# Xenopus laevis eno1.L – 2-phospho-D-glycerate hydro-lyase

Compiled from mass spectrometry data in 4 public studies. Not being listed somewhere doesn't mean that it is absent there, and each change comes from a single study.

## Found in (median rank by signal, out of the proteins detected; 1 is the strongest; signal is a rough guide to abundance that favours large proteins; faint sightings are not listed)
• D11 blastomere	no. 22 of 430 (1 study)
• blastomeres	no. 62 of 100 (1 study)
• animal cap blastomeres	no. 440 of 740 (1 study)
• oocytes	no. 1300 of 5100 (1 study)

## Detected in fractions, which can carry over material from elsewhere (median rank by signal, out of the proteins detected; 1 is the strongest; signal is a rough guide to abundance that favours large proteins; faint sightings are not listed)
• D11 blastomere, aspirated subcellular portion	no. 210 of 1200 (1 study)